Targeted phospholipid and sphingolipid panel in human A549 lung cancer cells given vehicle

Human A549 non-small cell lung cancer cells were grown in high-glucose medium with 20% fetal bovine serum and 13C-labelled serine, and given 0.1% DMSO as a vehicle control. Cell lipids were extracted in methanol and a targeted set of glycerophospholipids, diacylglycerols, ceramides, sphingomyelins and gangliosides was quantified by reversed-phase LC-MS against internal standards. The serine label feeds the first step of sphingolipid synthesis, so these cells serve as the untreated baseline for a ceramide synthase inhibitor experiment.

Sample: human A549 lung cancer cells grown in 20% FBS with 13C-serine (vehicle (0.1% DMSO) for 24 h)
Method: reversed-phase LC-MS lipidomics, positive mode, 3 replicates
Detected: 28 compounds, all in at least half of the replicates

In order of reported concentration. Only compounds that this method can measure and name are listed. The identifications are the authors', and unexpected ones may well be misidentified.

PC 34:1; PC 36:1; PE P-36:5; SM 42:0;O2; PC 36:4; PC 32:0; SM 42:2;O2; PS 36:1; GM2 18:1;O2/24:0.
SM 34:0;O2; SM 42:1;O2; PE 36:1; PE 36:4; PE P-36:2; PS 34:1; PE 34:1; GM2 18:1;O2/16:0; Cer 18:1;O2/24:0.
Cer 18:1;O2/24:1; DG 18:0_18:1; Cer 18:1;O2/16:0; Cer 18:0;O2/24:0; DG 16:0_20:4; SM 34:1;O2; DG 16:0_16:0; SPB 18:1;O2; Cer 18:0;O2/24:1.
Cer 18:0;O2/16:0.

Phosphatidylcholine PC 34:1 is the most abundant of the measured species, followed by PC 36:1 and the ether-linked (plasmalogen) PE P-36:5. The panel covers only a small selected set of lipids, so it does not describe the whole lipidome.